## Os05g0230900 Lactoylglutathione lyase in Oryza sativa

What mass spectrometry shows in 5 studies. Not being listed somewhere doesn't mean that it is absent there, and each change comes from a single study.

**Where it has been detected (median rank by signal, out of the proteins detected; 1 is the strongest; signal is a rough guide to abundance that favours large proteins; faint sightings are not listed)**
* seedling — rank 430 of 4200 (1 study)
* shoot — rank 650 of 4300 (1 study)
* shoot (Oryza sativa with Rhizoctonia solani) — rank 720 of 4300 (1 study)
* leaf — rank 1100 of 7500 (3 studies, 200 to 1600)
* seed — rank 1600 of 6000 (1 study)